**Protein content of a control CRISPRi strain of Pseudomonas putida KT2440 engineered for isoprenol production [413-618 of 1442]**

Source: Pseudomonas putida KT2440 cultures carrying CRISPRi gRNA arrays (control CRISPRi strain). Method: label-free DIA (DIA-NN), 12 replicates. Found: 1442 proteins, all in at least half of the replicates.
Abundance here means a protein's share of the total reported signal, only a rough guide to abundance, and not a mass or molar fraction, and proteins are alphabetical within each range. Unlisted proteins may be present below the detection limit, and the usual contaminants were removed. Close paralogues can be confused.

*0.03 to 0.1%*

| gene name | protein id | name |
| --- | --- | --- |
| alaA | Q88LQ7 | alanine transaminase |
| aroB | Q88CV2 | 3-dehydroquinate synthase |
| atpC | Q88BX5 | ATP synthase epsilon chain |
| bamD | Q88Q73 | Outer membrane protein assembly factor BamD |
| cbpA | Q88DH7 | Curved DNA-binding protein |
| chrR | Q88FF8 | Quinone reductase |
| clpP | Q88KJ0 | ATP-dependent Clp protease proteolytic subunit |
| cmk | Q88M04 | Cytidylate kinase |
| cysD | Q88NA9 | Sulfate adenylyltransferase subunit 2 |
| dapC | Q88MI3 | N-succinyl-L,L-diaminopimelate aminotransferase alternative |
| ddlB | Q88N74 | D-alanine--D-alanine ligase B |
| fleQ | Q88ET0 | Transcriptional regulator FleQ |
| fliY | Q88RA6 | Periplasmic cystine-binding protein |
| fruB | Q88PQ5 | phosphoenolpyruvate--protein phosphotransferase |
| gatA | Q88PB9 | Glutamyl-tRNA(Gln) amidotransferase subunit A |
| gatB | Q88PC0 | Aspartyl/glutamyl-tRNA(Asn/Gln) amidotransferase subunit B |
| gcvT-I | Q88P67 | aminomethyltransferase |
| glk | Q88P42 | Glucokinase |
| greA | Q88DU7 | Transcription elongation factor GreA |
| hemL | Q88DP0 | Glutamate-1-semialdehyde 2,1-aminomutase |
| hisC | Q88P86 | Histidinol-phosphate aminotransferase |
| hldE | Q88D93 | Bifunctional protein HldE |
| hscA | Q88PK4 | Chaperone protein HscA homolog |
| hslO | Q88R81 | 33 kDa chaperonin |
| hslV | Q88D28 | ATP-dependent protease subunit HslV |
| iscU | Q88PK7 | Iron-sulfur cluster assembly scaffold protein IscU |
| ispG | Q88PJ7 | 4-hydroxy-3-methylbut-2-en-1-yl diphosphate synthase (flavodoxin) |
| katG | Q88GQ0 | Catalase-peroxidase |
| lysA-II | Q88CF4 | Diaminopimelate decarboxylase |
| metH | Q88KB5 | Methionine synthase |
| metZ | Q88LD4 | O-succinylhomoserine sulfhydrylase |
| mupP | Q88M11 | N-acetylmuramic acid 6-phosphate phosphatase |
| mutS | Q88ME7 | DNA mismatch repair protein MutS |
| ohr | Q88LR9 | Organic hydroperoxide resistance protein |
| PP_0017 | Q88RW2 | Transcriptional regulator |
| PP_0368 | Q88QW6 | Acyl-CoA dehydrogenase |
| PP_0541 | Q88QF3 | Acetyltransferase, GNAT family |
| PP_1478 | Q88MU0 | Xenobiotic reductase |
| PP_1635 | Q88MD8 | DNA-binding response regulator |
| PP_1780 | Q88LZ6 | Mannosyltransferase |
| PP_1791 | Q88LY5 | Homocitrate synthase |
| PP_2662 | Q88JI7 | Porin domain-containing protein |
| PP_2688 | Q88JG1 | Circularly permuted ATP-grasp type 2 domain-containing protein |
| PP_3496 | Q88H65 | Endoribonuclease L-PSP |
| PP_3765 | Q88GF9 | H-NS family protein MvaT |
| PP_4506 | Q88EF9 | Putative NAD(P)H nitroreductase |
| PP_4545 | Q88EC1 | Beta-ketodecanoyl-(Acyl-carrier-protein) synthase |
| PP_4573 | Q88E93 | ATPase, AAA family |
| PP_5703 | A0A140FWQ5 | Type 3 effector HopPmaJ |
| prfC | Q88PH8 | Peptide chain release factor 3 |
| proB | Q88Q07 | Glutamate 5-kinase |
| prpC | Q88KF5 | Citrate synthase |
| purU-II | Q88N49 | Formyltetrahydrofolate deformylase |
| pyrC' | Q88D29 | Dihydroorotase-like protein |
| pyrE | Q88C92 | Orotate phosphoribosyltransferase |
| rpe | Q88QS3 | Ribulose-phosphate 3-epimerase |
| rpmI | Q88K25 | Large ribosomal subunit protein bL35 |
| rsfS | Q88DL6 | Ribosomal silencing factor RsfS |
| sbp-I | Q88EZ5 | Sulfate ABC transporter |
| sdhD | Q88FA6 | Succinate dehydrogenase hydrophobic membrane anchor subunit |
| spuE | Q88CK0 | Spermidine/putrescine ABC transporter-periplasmic subunit |
| trpC | Q88QR6 | Indole-3-glycerol phosphate synthase |
| trx | Q88QI2 | Thioredoxin |
| urtA | Q88DI4 | Urea ABC transporter, periplasmic protein |
| vacJ | Q88KX6 | VacJ lipoprotein |
| ychF | Q88PX9 | Ribosome-binding ATPase YchF |
| ygaU | Q88R76 | Regulator of murein cross-linking |

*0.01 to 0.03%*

| symbol | protein id | protein |
| --- | --- | --- |
| algP | Q88RD8 | Transcriptional regulatory protein AlgP |
| amn | Q88DP5 | AMP nucleosidase |
| amtB | Q88CE8 | Ammonium transporter |
| arcC | Q88P54 | Carbamate kinase |
| argJ | P59612 | Arginine biosynthesis bifunctional protein ArgJ |
| aroC | Q88LU7 | Chorismate synthase |
| aroF-I | Q88KG6 | Phospho-2-dehydro-3-deoxyheptonate aldolase |
| ccoP-II | Q88F41 | Cbb3-type cytochrome c oxidase subunit |
| cheB1 | Q88EW5 | Protein-glutamate methylesterase/protein-glutamine glutaminase of group 1 operon |
| cobW | Q88H57 | Protein CobW |
| corC | Q88DN5 | Magnesium and cobalt efflux protein CorC |
| cspD | Q88FS3 | Cold shock-like protein CspD |
| cysB | Q88KG3 | Transcriptional dual regulator / CysB-O-acetyl-L-serine |
| darP | Q88PA9 | Dual-action ribosomal maturation protein DarP |
| dsbA | Q88RK2 | Thiol:disulfide interchange protein |
| dxs | Q88QG7 | 1-deoxy-D-xylulose-5-phosphate synthase |
| fabD | Q88LL7 | Malonyl CoA-acyl carrier protein transacylase |
| fabF | Q88LL4 | 3-oxoacyl-[acyl-carrier-protein] synthase 2 |
| fadD-I | Q88EB7 | Long-chain-fatty-acid--CoA ligase |
| ffh | Q88MV7 | Signal recognition particle protein |
| fimV | Q88LE1 | Motility protein fimV |
| fliD | Q88ES7 | Flagellar hook-associated protein 2 |
| folD2 | Q88KM5 | Bifunctional protein FolD 2 |
| gcvH2 | Q88CI8 | Glycine cleavage system H protein 2 |
| gcvP1 | Q88P65 | Glycine dehydrogenase (decarboxylating) 1 |
| ghrB | Q88NF1 | 2-ketoaldonate reductase / hydroxypyruvate/glyoxylate reductase |
| glcB | Q88QX8 | Malate synthase G |
| glmU | Q88BX6 | Bifunctional protein GlmU |
| gpsA | Q88FC9 | Glycerol-3-phosphate dehydrogenase [NAD(P)+] |
| gshA | Q88R90 | Glutamate--cysteine ligase |
| gtsB | Q88P37 | Mannose/glucose ABC transporter, permease protein |
| hemF | Q88RQ6 | Oxygen-dependent coproporphyrinogen-III oxidase |
| hglS | Q88CC1 | 2-oxoadipate dioxygenase/decarboxylase |
| hmgB | Q88E48 | fumarylacetoacetase |
| hrpA | Q88EC0 | ATP-dependent helicase HrpA |
| kdsA1 | Q88MG0 | 2-dehydro-3-deoxyphosphooctonate aldolase 1 |
| lolA | Q88FS9 | Outer-membrane lipoprotein carrier protein |
| lptA | Q88P98 | Lipopolysaccharide export system protein LptA |
| lptB | Q88P99 | Lipopolysaccharide export system ATP-binding protein LptB |
| map | Q88MI1 | Methionine aminopeptidase |
| metF | Q88D51 | Methylenetetrahydrofolate reductase |
| metQ | Q88RL7 | Methionine ABC transporter, periplasmic binding protein |
| mqo2 | Q88NF9 | Probable malate:quinone oxidoreductase 2 |
| mrp | Q88NV6 | Iron-sulfur cluster carrier protein |
| murF | Q88N80 | UDP-N-acetylmuramoyl-tripeptide--D-alanyl-D-alanine ligase |
| mutY | Q88R48 | Adenine DNA glycosylase |
| nrdB | Q88NN0 | Ribonucleoside-diphosphate reductase subunit beta |
| nuoB | Q88FH6 | NADH-quinone oxidoreductase subunit B |
| nuoI | Q88FH0 | NADH-quinone oxidoreductase subunit I |
| nusB | Q88QH5 | Transcription antitermination protein NusB |
| ompR | Q88R87 | DNA-binding dual transcriptional regulator OmpR |
| opgG | Q88D03 | Glucans biosynthesis protein G |
| pabA | Q88QR8 | Aminodeoxychorismate synthase / para-aminobenzoate synthase multi-enzyme complex |
| parC | Q88DB5 | DNA topoisomerase 4 subunit A |
| pcnB | Q88DX1 | Poly(A) polymerase I |
| petC | Q88N93 | Ubiquinol--cytochrome c reductase, cytochrome c1 |
| pheA | Q88M06 | Bifunctional chorismate mutase/prephenate dehydratase |
| polA | Q88RK6 | DNA polymerase I |
| PP_0116 | Q88RL3 | Lipoprotein |
| PP_0189 | Q88RE2 | Heme biosynthesis protein |
| PP_0564 | Q88QD0 | DUF2333 family protein |
| PP_0596 | Q88Q98 | Omega-amino acid--pyruvate aminotransferase |
| PP_0855 | Q88PJ5 | Ancillary SecYEG translocon subunit |
| PP_0909 | Q88PE1 | Imelysin-like domain-containing protein |
| PP_1056 | Q88NZ7 | Iron-chelator utilization protein |
| PP_1111 | Q88NU3 | Synthetase |
| PP_1121 | Q88NT3 | OmpA family protein |
| PP_1235 | Q88NH4 | thioredoxin-dependent peroxiredoxin |
| PP_1309 | Q88NA3 | Z-ring associated protein G |
| PP_1352 | P59560 | Nucleotide-binding protein PP_1352 |
| PP_1518 | Q88MQ2 | DUF4197 domain-containing protein |
| PP_1726 | Q88M48 | ABC transporter, periplasmic binding protein |
| PP_1756 | Q88M19 | DUF2059 domain-containing protein |
| PP_1787 | Q88LY9 | Tetratricopeptide repeat protein |
| PP_1792 | Q88LY4 | Glycosyl transferase, group 2 family protein |
| PP_1901 | Q88LM8 | UPF0434 protein PP_1901 |
| PP_2105 | Q88L30 | DUF883 domain-containing protein |
| PP_2320 | Q88KH0 | L,D-TPase catalytic domain-containing protein |
| PP_2648 | Q88JK1 | Universal stress protein family |
| PP_2687 | Q88JG2 | DUF403 domain-containing protein |
| PP_2791 | Q88J58 | Aminoglycoside phosphotransferase |
| PP_2907 | Q88IU2 | DNA-binding response regulator |
| PP_3383 | Q88HH5 | Gluconate 2-dehydrogenase flavoprotein subunit |
| PP_3492 | Q88H69 | Short-chain acyl-CoA dehydrogenase |
| PP_3611 | Q88GV6 | Uncharacterized protein |
| PP_4017 | Q88FR6 | JmjC domain-containing protein |
| PP_4315 | Q88EY5 | Enzyme |
| PP_4379 | Q88ES4 | Beta-ketoacyl-acyl-carrier-protein synthase I |
| PP_4517 | Q88EE8 | YecA family protein |
| PP_4552 | Q88EB4 | MaoC-like domain-containing protein |
| PP_4770 | Q88DQ3 | DUF2076 domain-containing protein |
| PP_4798 | Q88DM7 | Membrane-bound lytic murein transglycosylase |
| PP_4799 | Q88DM6 | Muramoyltetrapeptide carboxypeptidase |
| PP_4870 | Q88DF5 | Azurin |
| PP_4881 | Q88DE5 | Iron ABC transporter, periplasmic iron-binding protein |
| PP_5007 | Q88D21 | Polyhydroxyalkanoate granule-associated protein GA2 |
| PP_5024 | Q88D05 | Amino acid ABC transporter, periplasmic amino acid-binding protein |
| PP_5077 | Q88CV3 | SPOR domain-containing protein |
| PP_5156 | Q88CM4 | DUF4399 domain-containing protein |
| PP_5201 | Q88CI0 | UPF0149 protein PP_5201 |
| PP_5324 | Q88C59 | Response regulator |
| PP_5395 | Q88BY9 | N(4)-bis(aminopropyl)spermidine synthase C-terminal domain-containing protein |
| PP_5426 | A0A140FVX0 | Uncharacterized protein |
| PP_5458 | A0A140FW08 | Secreted protein |
| PP_5661 | A0A140FWL3 | Lipoprotein |
| PP_5700 | A0A140FWQ2 | Ribosomal subunit interface protein |
| PP_5737 | A0A140FWU0 | Uncharacterized protein |
| prfB | A0A140FW22 | Peptide chain release factor 2 |
| proA | Q88DL4 | Gamma-glutamyl phosphate reductase |
| prpB | Q88KF6 | 2-methylisocitrate lyase |
| purE | Q88C47 | N5-carboxyaminoimidazole ribonucleotide mutase |
| purK | Q88C48 | N5-carboxyaminoimidazole ribonucleotide synthase |
| puuD | Q88IA0 | Uricase/urate oxidase |
| pyrD | Q88L40 | Dihydroorotate dehydrogenase (quinone) |
| pyrH | Q88MH8 | Uridylate kinase |
| ribAB-I | Q88QH7 | 3,4-dihydroxy-2-butanone 4-phosphate synthase |
| rimP | Q88DV5 | Ribosome maturation factor RimP |
| rpmG | Q88CA0 | Large ribosomal subunit protein bL33 |
| rpoZ | Q88C82 | DNA-directed RNA polymerase subunit omega |
| secG | A0A140FWQ9 | Protein-export membrane protein SecG |
| slyB | Q88NS3 | Outer membrane lipoprotein |
| speA | Q88QC7 | Biosynthetic arginine decarboxylase |
| spoT | Q88C81 | guanosine-3',5'-bis(diphosphate) 3'-diphosphatase |
| spuB | Q88CJ7 | Glutamylpolyamine synthetase |
| spuI | Q88CJ6 | Glutamylpolyamine synthetase |
| ssb | Q88QK5 | Single-stranded DNA-binding protein |
| tldD | Q88PB0 | Protease involved in Microcin B17 maturation and in sensitivity to the DNA gyrase inhibitor LetD |
| tsaE | Q88DC9 | tRNA threonylcarbamoyladenosine biosynthesis protein TsaE |
| ttgA | Q88N30 | Probable efflux pump periplasmic linker TtgA |
| ugpQ | Q88KY7 | Glycerophosphoryl diester phosphodiesterase |
| uvrD | Q88C31 | DNA 3'-5' helicase |
| ybaK | Q88NX6 | Cys-tRNA(Pro)/Cys-tRNA(Cys) deacylase |
| ybeZ | Q88DN7 | PhoH-like protein |
| ybiT | Q88IR3 | ATP-binding component of a transport system |
| ycaO | Q88GU7 | Cofactor of beta-methylthiolation of ribosomal protein S12 |
| ycgR | Q88EQ6 | Flagellar brake protein YcgR |
| ygiF | Q88CJ4 | Thiamine triphosphatase |
| yhgF | Q88R88 | Transcriptional accessory protein |
| yjdM | Q88Q12 | Alkylphosphonate utilization protein |